**tRNA-cytidine(32) 2-sulfurtransferase (ttcA), Pseudomonas putida**

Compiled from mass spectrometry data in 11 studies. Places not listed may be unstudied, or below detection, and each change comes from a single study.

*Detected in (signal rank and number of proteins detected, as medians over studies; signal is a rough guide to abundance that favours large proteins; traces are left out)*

- cultured cells: no. 1100 of 2100 (10 studies, middle half 1000 to 1200)

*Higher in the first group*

- engineered Pseudomonas putida KT2440 strain grown in M9 minimal medium | L-malate added to D-alanine vs D-alanine alone | 1.5x (n=3)
- engineered Pseudomonas putida KT2440 strain grown in M9 minimal medium | p-coumarate added to D-alanine and L-malate vs D-alanine and L-malate alone | 2x (n=3)
- genome-reduced Pseudomonas putida KT2440 SEM1.4 cells grown on acetate minimal medium | acetate-evolved clone vs parental strain, both grown in 100 mM acetate | 2.2x (n=4)
- genome-reduced Pseudomonas putida KT2440 SEM1.4 cells grown on acetate minimal medium | gacA E197K and fabB L77P double mutant vs parental strain, both grown in 100 mM acetate | 2.1x (n=4)

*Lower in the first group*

- Pseudomonas putida KT2440 wild-type strain cultures | acetate vs glucose as carbon source | 3.1x (n=3)
- Pseudomonas putida KT2440 engineered strain 2595 | 24 h vs 8 h in deepwell plates | 7.1x (n=3)
- Pseudomonas putida KT2440 engineered strain 2595 | 48 h vs 8 h in deepwell plates | 7.2x (n=3)
- Pseudomonas putida KT2440 engineered strain 2595 | 24 h vs 8 h in tubes | 1.9x (n=3)
- Pseudomonas putida KT2440 engineered strain 2595 | 48 h vs 8 h in tubes | 8.5x (n=3)
- Pseudomonas putida KT2440 isoprenol-producing CRISPRi strains | CRISPRi of PP_0812, PP_0815 vs control strain | 2.3x (n=3)